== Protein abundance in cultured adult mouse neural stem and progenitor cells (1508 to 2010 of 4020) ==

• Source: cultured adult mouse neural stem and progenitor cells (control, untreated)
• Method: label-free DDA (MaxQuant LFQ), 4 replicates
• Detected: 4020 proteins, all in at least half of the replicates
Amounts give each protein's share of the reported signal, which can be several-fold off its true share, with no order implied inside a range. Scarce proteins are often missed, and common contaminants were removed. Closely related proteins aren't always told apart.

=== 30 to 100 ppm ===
symbol,name
Abcb6,ATP-binding cassette sub-family B member 6
Abcb7,"Iron-sulfur clusters transporter ABCB7, mitochondrial"
Abcf2,ATP-binding cassette sub-family F member 2
Abhd12,Lysophosphatidylserine lipase ABHD12
Abi2,Abl interactor 2
Acbd3,Golgi resident protein GCP60
Acot2,"Acyl-coenzyme A thioesterase 2, mitochondrial"
Acp6,Lysophosphatidic acid phosphatase type 6
Actr1b,Beta-centractin
Adam10,Disintegrin and metalloproteinase domain-containing protein 10
Adgrg1,Adhesion G-protein coupled receptor G1
Adprh,ADP-ribosylhydrolase ARH1
Adrm1,Proteasomal ubiquitin receptor ADRM1
Adss2,Adenylosuccinate synthetase isozyme 2
Afg3l2,Mitochondrial inner membrane m-AAA protease component AFG3L2
Ahctf1,Protein ELYS
Aip,AH receptor-interacting protein
Ak4,"Adenylate kinase 4, mitochondrial"
Akt1,RAC-alpha serine/threonine-protein kinase
Aldh3a2,Aldehyde dehydrogenase family 3 member A2
Aldh4a1,"Delta-1-pyrroline-5-carboxylate dehydrogenase, mitochondrial"
Aldh9a1,4-trimethylaminobutyraldehyde dehydrogenase
Alg5,Dolichyl-phosphate beta-glucosyltransferase
Alpl,"Alkaline phosphatase, tissue-nonspecific isozyme"
Ankrd17,Ankyrin repeat domain-containing protein 17
Ano6,Anoctamin-6
Ap1b1,AP-1 complex subunit beta-1
Ap1g1,AP-1 complex subunit gamma-1
Ap1m1,AP-1 complex subunit mu-1
Ap3b1,AP-3 complex subunit beta-1
Ap3d1,AP-3 complex subunit delta-1
Apip,Methylthioribulose-1-phosphate dehydratase
Aplp2,Amyloid beta precursor like protein 2
Apoe,Apolipoprotein E
Apool,MICOS complex subunit Mic27
App,Amyloid-beta precursor protein
Appl1,DCC-interacting protein 13-alpha
Appl2,DCC-interacting protein 13-beta
Arfgap2,ADP-ribosylation factor GTPase-activating protein 2
Arglu1,Arginine and glutamate-rich protein 1
Arl1,ADP-ribosylation factor-like protein 1
Armc6,Armadillo repeat-containing protein 6
Arsb,Arylsulfatase B
Ash2l,Set1/Ash2 histone methyltransferase complex subunit ASH2
Asph,Aspartyl/asparaginyl beta-hydroxylase
Ate1,Arginyl-tRNA--protein transferase 1
Atg3,Ubiquitin-like-conjugating enzyme ATG3
Atp1b1,Sodium/potassium-transporting ATPase subunit beta-1
Atp5mf,"ATP synthase F(0) complex subunit f, mitochondrial"
Atp5mg,"ATP synthase F(0) complex subunit g, mitochondrial"
B3glct,"Beta-1,3-glucosyltransferase"
Bax,Apoptosis regulator BAX
Bcas1,Breast carcinoma-amplified sequence 1 homolog
Bola1,BolA-like protein 1
Bola2,BolA-like protein 2
Bop1,Ribosome biogenesis protein BOP1
Bpnt2,"Golgi-resident adenosine 3',5'-bisphosphate 3'-phosphatase"
Brd4,Bromodomain-containing protein 4
Bzw2,eIF5-mimic protein 1
Camk1,Calcium/calmodulin-dependent protein kinase type 1
Capns1,Calpain small subunit 1
Carhsp1,Calcium-regulated heat stable protein 1
Carm1,Histone-arginine methyltransferase CARM1
Casp3,Caspase-3
Ccdc124,Coiled-coil domain-containing protein 124
Ccdc22,Coiled-coil domain-containing protein 22
Ccdc6,Coiled-coil domain-containing protein 6
Cdc42ep1,Cdc42 effector protein 1
Cdk2,Cyclin-dependent kinase 2
Cdk4,Cyclin-dependent kinase 4
Cfdp1,Craniofacial development protein 1
Chaf1a,Chromatin assembly factor 1 subunit A
Champ1,Chromosome alignment-maintaining phosphoprotein 1
Chtop,Chromatin target of PRMT1 protein
Ciapin1,Anamorsin
Cirbp,Cold-inducible RNA-binding protein
Cisd2,CDGSH iron-sulfur domain-containing protein 2
Clint1,Clathrin interactor 1
Clip2,CAP-Gly domain-containing linker protein 2
Clptm1,Putative lipid scramblase CLPTM1
Cltb,Clathrin light chain B
Cluh,Clustered mitochondria protein homolog
Cnot1,CCR4-NOT transcription complex subunit 1
Cnp,"2',3'-cyclic-nucleotide 3'-phosphodiesterase"
Copg2,Coatomer subunit gamma-2
Cops8,COP9 signalosome complex subunit 8
Coq9,"Ubiquinone biosynthesis protein COQ9, mitochondrial"
Cox6c,Cytochrome c oxidase subunit 6C
Cpne1,Copine-1
Cpne2,Copine-2
Cpox,"Oxygen-dependent coproporphyrinogen-III oxidase, mitochondrial"
Cpq,Carboxypeptidase Q
Cpsf1,Cleavage and polyadenylation specificity factor subunit 1
Cpsf3,Cleavage and polyadenylation specificity factor subunit 3
Cpsf7,Cleavage and polyadenylation specificity factor subunit 7
Cpt1a,"Carnitine O-palmitoyltransferase 1, liver isoform"
Cracd,Capping protein-inhibiting regulator of actin dynamics
Creld2,Protein disulfide isomerase Creld2
Crk,Adapter molecule crk
Crkl,Crk-like protein
Csad,Cysteine sulfinic acid decarboxylase
Cstb,Cystatin-B
Cstf3,Cleavage stimulation factor subunit 3
Ctr9,RNA polymerase-associated protein CTR9 homolog
Cul2,Cullin-2
Cul4b,Cullin-4B
Cul5,Cullin-5
Cwc15,Spliceosome-associated protein CWC15 homolog
Cyria,CYFIP-related Rac1 interactor A
Cyrib,CYFIP-related Rac1 interactor B
Dcaf8,DDB1- and CUL4-associated factor 8
Dctn4,Dynactin subunit 4
Ddx18,ATP-dependent RNA helicase DDX18
Dhcr7,7-dehydrocholesterol reductase
Dhfr,Dihydrofolate reductase
Dhrs7,Dehydrogenase/reductase SDR family member 7
Dhx36,ATP-dependent DNA/RNA helicase DHX36
Dnajc11,DnaJ homolog subfamily C member 11
Dnajc7,DnaJ homolog subfamily C member 7
Dpy30,Protein dpy-30 homolog
Drg1,Developmentally-regulated GTP-binding protein 1
Drg2,Developmentally-regulated GTP-binding protein 2
Dtymk,Thymidylate kinase
Ebna1bp2,Probable rRNA-processing protein EBP2
Ehd1,EH domain-containing protein 1
Elmo1,Engulfment and cell motility protein 1
Elp2,Elongator complex protein 2
Emd,Emerin
Eps8,Epidermal growth factor receptor kinase substrate 8
Ermp1,Endoplasmic reticulum metallopeptidase 1
Ewsr1,RNA-binding protein EWS
Exosc10,Exosome complex component 10
Fam136a,Protein FAM136A
Fcho2,F-BAR domain only protein 2
Fdxr,"NADPH:adrenodoxin oxidoreductase, mitochondrial"
Fis1,Mitochondrial fission 1 protein
Fkbp8,Peptidyl-prolyl cis-trans isomerase FKBP8
Fmnl2,Formin-like protein 2
Ftl1,Ferritin light chain 1
Fut8,"Alpha-(1,6)-fucosyltransferase"
Fxr2,RNA-binding protein FXR2
Galk1,Galactokinase
Galnt2,Polypeptide N-acetylgalactosaminyltransferase 2
Gapvd1,GTPase-activating protein and VPS9 domain-containing protein 1
Gar1,H/ACA ribonucleoprotein complex subunit 1
Gatad2a,Transcriptional repressor p66 alpha
Gba1,Lysosomal acid glucosylceramidase
Gfpt1,Glutamine--fructose-6-phosphate aminotransferase [isomerizing] 1
Glrx2,"Glutaredoxin-2, mitochondrial"
Gmpr2,GMP reductase 2
Gnai3,Guanine nucleotide-binding protein G(i) subunit alpha-3
Gng5,Guanine nucleotide-binding protein G(I)/G(S)/G(O) subunit gamma-5
Golm1,Golgi membrane protein 1
Golph3,Golgi phosphoprotein 3
Gopc,Golgi-associated PDZ and coiled-coil motif-containing protein
Gpx1,Glutathione peroxidase 1
Gsta4,Glutathione S-transferase A4
Gstm5,Glutathione S-transferase Mu 5
Gtf2f2,General transcription factor IIF subunit 2
Gtf3c1,General transcription factor 3C polypeptide 1
Gtf3c4,General transcription factor 3C polypeptide 4
Gtpbp1,GTP-binding protein 1
Gtpbp4,GTP-binding protein 4
Gys1,"Glycogen [starch] synthase, muscle"
H1-3,Histone H1.3
Hacd3,Very-long-chain (3R)-3-hydroxyacyl-CoA dehydratase 3
Hat1,Histone acetyltransferase type B catalytic subunit
Hccs,Holocytochrome c-type synthase
Hgs,Hepatocyte growth factor-regulated tyrosine kinase substrate
Hint2,Adenosine 5'-monophosphoramidase HINT2
Hspa14,Heat shock 70 kDa protein 14
Htatsf1,17S U2 SnRNP complex component HTATSF1
Hypk,Huntingtin-interacting protein K
Ilkap,Integrin-linked kinase-associated serine/threonine phosphatase 2C
Inppl1,"Phosphatidylinositol 3,4,5-trisphosphate 5-phosphatase 2"
Ints3,Integrator complex subunit 3
Ints7,Integrator complex subunit 7
Ipo4,Importin-4
Iqgap2,Ras GTPase-activating-like protein IQGAP2
Irf2bpl,Probable E3 ubiquitin-protein ligase IRF2BPL
Isoc1,Isochorismatase domain-containing protein 1
Itgb8,Integrin beta-8
Itm2c,Integral membrane protein 2C
Itpr2,"Inositol 1,4,5-trisphosphate-gated calcium channel ITPR2"
Itsn1,Intersectin-1
Kctd12,BTB/POZ domain-containing protein KCTD12
Kdm1a,Lysine-specific histone demethylase 1A
Khdrbs3,"KH domain-containing, RNA-binding, signal transduction-associated protein 3"
Kif1a,Kinesin-like protein KIF1A
Kif2a,Kinesin-like protein KIF2A
Kpna1,Importin subunit alpha-5
Kpna4,Importin subunit alpha-3
Larp7,La-related protein 7
Lig3,DNA ligase 3
Lims1,LIM and senescent cell antigen-like-containing domain protein 1
Lin7c,Protein lin-7 homolog C
Lmf2,Lipase maturation factor 2
Lnpep,Leucyl-cystinyl aminopeptidase
Lonp2,"Lon protease homolog 2, peroxisomal"
Lpcat1,Lysophosphatidylcholine acyltransferase 1
Lrrc40,Leucine-rich repeat-containing protein 40
Lrrfip1,Leucine-rich repeat flightless-interacting protein 1
Lsm12,Protein LSM12
Lsm14a,Protein LSM14 homolog A
Lsm3,U6 snRNA-associated Sm-like protein LSm3
Lss,Lanosterol synthase
Mad1l1,Mitotic spindle assembly checkpoint protein MAD1
Man2b1,Lysosomal alpha-mannosidase
Map1a,Microtubule-associated protein 1A
Mapk8ip3,C-Jun-amino-terminal kinase-interacting protein 3
Mapre2,Microtubule-associated protein RP/EB family member 2
Mapt,Microtubule-associated protein tau
Mccc1,"Methylcrotonoyl-CoA carboxylase subunit alpha, mitochondrial"
Mdc1,Mediator of DNA damage checkpoint protein 1
Mecr,"Enoyl-[acyl-carrier-protein] reductase, mitochondrial"
Memo1,Protein MEMO1
Metap1,Methionine aminopeptidase 1
Mfap1b/Mfap1a,Microfibrillar-associated protein 1B
Mff,Mitochondrial fission factor
Micos13,MICOS complex subunit MIC13
Mix23,Protein MIX23
Mob4,MOB-like protein phocein
Mrpl11,Large ribosomal subunit protein uL11m
Mrpl13,Large ribosomal subunit protein uL13m
Mrpl22,Large ribosomal subunit protein uL22m
Mrpl28,Large ribosomal subunit protein bL28m
Mrpl3,Large ribosomal subunit protein uL3m
Mrpl37,Large ribosomal subunit protein mL37
Mrpl40,Large ribosomal subunit protein mL40
Mrpl44,Large ribosomal subunit protein mL44
Mrpl45,Large ribosomal subunit protein mL45
Mrps18b,Small ribosomal subunit protein mS40
Mrps22,Small ribosomal subunit protein mS22
Mrps23,Small ribosomal subunit protein mS23
Mrps30,Large ribosomal subunit protein mL65
Mrps34,Small ribosomal subunit protein mS34
Mrps35,Small ribosomal subunit protein mS35
Mrps5,Small ribosomal subunit protein uS5m
Mrps7,Small ribosomal subunit protein uS7m
Mrps9,Small ribosomal subunit protein uS9m
Msh6,DNA mismatch repair protein Msh6
Msi1,RNA-binding protein Musashi homolog 1
Mterf4,"Transcription termination factor 4, mitochondrial"
Mthfd2,"Bifunctional methylenetetrahydrofolate dehydrogenase/cyclohydrolase, mitochondrial"
Mtor,Serine/threonine-protein kinase mTOR
Mtss2,Protein MTSS 2
Mtx1,Metaxin-1
Myl1/Myl3,"Myosin light chain 1/3, skeletal muscle isoform"
Naa10/Naa11,N-alpha-acetyltransferase 10
Nadk2,"NAD kinase 2, mitochondrial"
Nae1,NEDD8-activating enzyme E1 regulatory subunit
Ncald,Neurocalcin-delta
Ncan,Neurocan core protein
Ncaph,Condensin complex subunit 2
Ncln,BOS complex subunit NCLN
Ncstn,Nicastrin
Ndrg2,Protein NDRG2
Ndrg3,Protein NDRG3
Ndufa11,NADH dehydrogenase [ubiquinone] 1 alpha subcomplex subunit 11
Ndufa12,NADH dehydrogenase [ubiquinone] 1 alpha subcomplex subunit 12
Ndufa4,Cytochrome c oxidase subunit NDUFA4
Ndufaf2,NADH dehydrogenase [ubiquinone] 1 alpha subcomplex assembly factor 2
Ndufb8,"NADH dehydrogenase [ubiquinone] 1 beta subcomplex subunit 8, mitochondrial"
Nfs1,Cysteine desulfurase
Nif3l1,NIF3-like protein 1
Nifk,MKI67 FHA domain-interacting nucleolar phosphoprotein
Nip7,60S ribosome subunit biogenesis protein NIP7 homolog
Nipbl,Nipped-B-like protein
Nipsnap1,Protein NipSnap homolog 1
Nipsnap3b,Protein NipSnap homolog 3B
Nop10,H/ACA ribonucleoprotein complex subunit 3
Npc1,NPC intracellular cholesterol transporter 1
Nploc4,Nuclear protein localization protein 4 homolog
Nrbp1,Nuclear receptor-binding protein
Nrdc,Nardilysin
Nrxn1,Neurexin-1
Nucks1,Nuclear ubiquitous casein and cyclin-dependent kinase substrate 1
Nudcd2,NudC domain-containing protein 2
Nudt5,ADP-sugar pyrophosphatase
Nudt9,"ADP-ribose pyrophosphatase, mitochondrial"
Nufip2,FMR1-interacting protein NUFIP2
Nup160,Nuclear pore complex protein Nup160
Nup35,Nucleoporin NUP35
Nup37,Nucleoporin Nup37
Nup43,Nucleoporin Nup43
Nup88,Nuclear pore complex protein Nup88
Nvl,Nuclear valosin-containing protein-like
Obsl1,Obscurin-like protein 1
Ociad1,OCIA domain-containing protein 1
Ogfr,Opioid growth factor receptor
Olig1,Oligodendrocyte transcription factor 1
Osgep,tRNA N6-adenosine threonylcarbamoyltransferase
Ostf1,Osteoclast-stimulating factor 1
P3h1,Prolyl 3-hydroxylase 1
Pak1ip1,p21-activated protein kinase-interacting protein 1
Parva,Alpha-parvin
Pbdc1,Protein PBDC1
Pbxip1,Pre-B-cell leukemia transcription factor-interacting protein 1
Pcyox1l,Prenylcysteine oxidase 1-like
Pdcd11,Protein RRP5 homolog
Pdcd4,Programmed cell death protein 4
Pdcd6,Programmed cell death protein 6
Pdxdc1,Pyridoxal-dependent decarboxylase domain-containing protein 1
Pdxk,Pyridoxal kinase
Pes1,Pescadillo homolog
Pfdn1,Prefoldin subunit 1
Pfdn5,Prefoldin subunit 5
Pgm3,Phosphoacetylglucosamine mutase
Pgp,Glycerol-3-phosphate phosphatase
Pin1,Peptidyl-prolyl cis-trans isomerase NIMA-interacting 1
Pitpna,Phosphatidylinositol transfer protein alpha isoform
Plcg1,"1-phosphatidylinositol 4,5-bisphosphate phosphodiesterase gamma-1"
Plec,Plectin
Plod2,"Procollagen-lysine,2-oxoglutarate 5-dioxygenase 2"
Plpbp,Pyridoxal phosphate homeostasis protein
Pofut1,GDP-fucose protein O-fucosyltransferase 1
Pofut2,GDP-fucose protein O-fucosyltransferase 2
Pogz,Pogo transposable element with ZNF domain
Poldip2,Polymerase delta-interacting protein 2
Polr2c,DNA-directed RNA polymerase II subunit RPB3
Polr2e,"DNA-directed RNA polymerases I, II, and III subunit RPABC1"
Ppif,"Peptidyl-prolyl cis-trans isomerase F, mitochondrial"
Ppig,Peptidyl-prolyl cis-trans isomerase G
Ppil1,Peptidyl-prolyl cis-trans isomerase-like 1
Ppm1f,Protein phosphatase 1F
Ppp1r9b,Neurabin-2
Ppp2r1b,Serine/threonine-protein phosphatase 2A 65 kDa regulatory subunit A beta isoform
Ppp2r5c,Serine/threonine-protein phosphatase 2A 56 kDa regulatory subunit gamma isoform
Ppp4c,Serine/threonine-protein phosphatase 4 catalytic subunit
Ppp4r1,Serine/threonine-protein phosphatase 4 regulatory subunit 1
Ppp6r3,Serine/threonine-protein phosphatase 6 regulatory subunit 3
Ppt2,Lysosomal thioesterase PPT2
Pqbp1,Polyglutamine-binding protein 1
Prmt5,Protein arginine N-methyltransferase 5
Prp4k,Serine/threonine-protein kinase PRP4 homolog
Prpf3,U4/U6 small nuclear ribonucleoprotein Prp3
Prpf38a,Pre-mRNA-splicing factor 38A
Prps2,Ribose-phosphate pyrophosphokinase 2
Prpsap2,Phosphoribosyl pyrophosphate synthase-associated protein 2
Psmd9,26S proteasome non-ATPase regulatory subunit 9
Ptbp3,Polypyrimidine tract-binding protein 3
Ptges2,Prostaglandin E synthase 2
Ptgr1,Prostaglandin reductase 1
Ptgr3,Prostaglandin reductase-3
Ptk2,Focal adhesion kinase 1
Ptpa,Serine/threonine-protein phosphatase 2A activator
Ptpn11,Tyrosine-protein phosphatase non-receptor type 11
Ptpn23,Tyrosine-protein phosphatase non-receptor type 23
Ptpra,Receptor-type tyrosine-protein phosphatase alpha
Pum1,Pumilio homolog 1
Q6PIU9,Uncharacterized protein FLJ45252 homolog
Q91V76,Ester hydrolase C11orf54 homolog
Rab21,Ras-related protein Rab-21
Rab35,Ras-related protein Rab-35
Rab5a,Ras-related protein Rab-5A
Rabep1,Rab GTPase-binding effector protein 1
Rabgap1,Rab GTPase-activating protein 1
Rad50,DNA repair protein RAD50
Rala,Ras-related protein Ral-A
Ranbp3,Ran-binding protein 3
Ranbp9,Ran-binding protein 9
Rbbp9,Serine hydrolase RBBP9
Rbm17,Splicing factor 45
Rbm26,RNA-binding protein 26
Rbx1,E3 ubiquitin-protein ligase RBX1
Rfc2,Replication factor C subunit 2
Rfc3,Replication factor C subunit 3
Rfc5,Replication factor C subunit 5
Rhoc,Rho-related GTP-binding protein RhoC
Rhog,Rho-related GTP-binding protein RhoG
Rnaset2b/Rnaset2a,Ribonuclease T2-B
Rnf40,E3 ubiquitin-protein ligase BRE1B
Rnmt,mRNA cap guanine-N(7) methyltransferase
RO60,RNA-binding protein Ro60
Rock2,Rho-associated protein kinase 2
Rpa2,Replication protein A 32 kDa subunit
Rpa3,Replication protein A 14 kDa subunit
Rpl37,Large ribosomal subunit protein eL37
Rprd1b,Regulation of nuclear pre-mRNA domain-containing protein 1B
Rps27l,Small ribosomal subunit protein eS27-like
Rrs1,Ribosome biogenesis regulatory protein homolog
Rtn3,Reticulon-3
Sall2,Sal-like protein 2
Samhd1,Deoxynucleoside triphosphate triphosphohydrolase SAMHD1
Samm50,Sorting and assembly machinery component 50 homolog
Sbds,Ribosome maturation protein SBDS
Scamp3,Secretory carrier-associated membrane protein 3
Sccpdh,Saccharopine dehydrogenase-like oxidoreductase
Scoc,Short coiled-coil protein
Scrib,Protein scribble homolog
Scrn1,Secernin-1
Sdcbp,Syntenin-1
Sdf2l1,Stromal cell-derived factor 2-like protein 1
Sec11a,Signal peptidase complex catalytic subunit SEC11A
Sec61b,Protein transport protein Sec61 subunit beta
Sec62,Translocation protein SEC62
Seh1l,Nucleoporin SEH1
Septin6,Septin-6
Sf3b6,Splicing factor 3B subunit 6
Sfxn3,Sideroflexin-3
Sfxn5,Sideroflexin-5
Sh3gl1,Endophilin-A2
Sin3a,Paired amphipathic helix protein Sin3a
Skic8,Superkiller complex protein 8
Slc12a2,Solute carrier family 12 member 2
Slc12a4,Solute carrier family 12 member 4
Slc12a9,Solute carrier family 12 member 9
Slc25a11,Mitochondrial 2-oxoglutarate/malate carrier protein
Slc25a18,Mitochondrial glutamate carrier 2
Slc25a25,Mitochondrial adenyl nucleotide antiporter SLC25A25
Slc4a7,Sodium bicarbonate cotransporter 3
Sltm,SAFB-like transcription modulator
Smad5,Mothers against decapentaplegic homolog 5
Smap,Small acidic protein
Smarcb1,SWI/SNF-related matrix-associated actin-dependent regulator of chromatin subfamily B member 1
Smarcd1,SWI/SNF-related matrix-associated actin-dependent regulator of chromatin subfamily D member 1
Smpd2,Sphingomyelin phosphodiesterase 2
Smpdl3b,Acid sphingomyelinase-like phosphodiesterase 3b
Snrpa,U1 small nuclear ribonucleoprotein A
Snx12,Sorting nexin-12
Snx27,Sorting nexin-27
Soat1,Sterol O-acyltransferase 1
Sox2,Transcription factor SOX-2
Sox3,Transcription factor SOX-3
Spag9,C-Jun-amino-terminal kinase-interacting protein 4
Sparcl1,SPARC-like protein 1
Specc1,Cytospin-B
Src,Proto-oncogene tyrosine-protein kinase Src
Srp14,Signal recognition particle 14 kDa protein
Srp54,Signal recognition particle subunit SRP54
Srp9,Signal recognition particle 9 kDa protein
Srrm1,Serine/arginine repetitive matrix protein 1
Ssr3,Translocon-associated protein subunit gamma
Ssr4,Translocon-associated protein subunit delta
Stim2,Stromal interaction molecule 2
Sting1,Stimulator of interferon genes protein
Strn,Striatin
Strn4,Striatin-4
Stt3b,Dolichyl-diphosphooligosaccharide--protein glycosyltransferase subunit STT3B
Stub1,E3 ubiquitin-protein ligase CHIP
Stxbp1,Syntaxin-binding protein 1
Sumo1,Small ubiquitin-related modifier 1
Supt6h,Transcription elongation factor SPT6
Sympk,Symplekin
Syne2,Nesprin-2
Taco1,Translational activator of cytochrome c oxidase 1
Tbc1d15,TBC1 domain family member 15
Tbl2,Transducin beta-like protein 2
Tdrkh,Tudor and KH domain-containing protein
Tfam,"Transcription factor A, mitochondrial"
Tial1,Nucleolysin TIAR
Timm10,Mitochondrial import inner membrane translocase subunit Tim10
Timm8b,Mitochondrial import inner membrane translocase subunit Tim8 B
Tiprl,TIP41-like protein
Tjp2,Tight junction protein 2
Tm9sf2,Transmembrane 9 superfamily member 2
Tm9sf4,Transmembrane 9 superfamily member 4
Tmco1,Calcium load-activated calcium channel
Tom1l2,TOM1-like protein 2
Tomm40,Mitochondrial import receptor subunit TOM40 homolog
Tor1aip1,Torsin-1A-interacting protein 1
Tor1aip2,Torsin-1A-interacting protein 2
Tp53bp1,TP53-binding protein 1
Tpd52l2,Tumor protein D54
Tra2a,Transformer-2 protein homolog alpha
Trim9,E3 ubiquitin-protein ligase TRIM9
Trp53i11,Tumor protein p53-inducible protein 11
Twf2,Twinfilin-2
Txndc17,Thioredoxin domain-containing protein 17
Uap1l1,UDP-N-acetylhexosamine pyrophosphorylase-like protein 1
Ubap2,Ubiquitin-associated protein 2
Ube2d3,Ubiquitin-conjugating enzyme E2 D3
Ube2k,Ubiquitin-conjugating enzyme E2 K
Ube2v2,Ubiquitin-conjugating enzyme E2 variant 2
Uchl3/Uchl4,Ubiquitin carboxyl-terminal hydrolase isozyme L3
Ufl1,E3 UFM1-protein ligase 1
Ufm1,Ubiquitin-fold modifier 1
Uhrf1,E3 ubiquitin-protein ligase UHRF1
Usp39,Ubiquitin carboxyl-terminal hydrolase 39
Usp4,Ubiquitin carboxyl-terminal hydrolase 4
Usp47,Ubiquitin carboxyl-terminal hydrolase 47
Usp48,Ubiquitin carboxyl-terminal hydrolase 48
Vamp3,Vesicle-associated membrane protein 3
Vps26b,Vacuolar protein sorting-associated protein 26B
Vwa5a,von Willebrand factor A domain-containing protein 5A
Wbp11,WW domain-binding protein 11
Wdr12,Ribosome biogenesis protein WDR12
Wdr18,WD repeat-containing protein 18
Wdr26,WD repeat-containing protein 26
Xpo5,Exportin-5
Ybx3,Y-box-binding protein 3
Ylpm1,YLP motif-containing protein 1
Ythdc1,YTH domain-containing protein 1
Ythdf3,YTH domain-containing family protein 3
Zc3h14,Zinc finger CCCH domain-containing protein 14
Zc3h15,Zinc finger CCCH domain-containing protein 15
Zc3h18,Zinc finger CCCH domain-containing protein 18
Zc3h4,Zinc finger CCCH domain-containing protein 4
Zcchc8,Zinc finger CCHC domain-containing protein 8
Zeb1,Zinc finger E-box-binding homeobox 1
Znf207,BUB3-interacting and GLEBS motif-containing protein ZNF207
Znf22,Zinc finger protein 22
Znf638,Zinc finger protein 638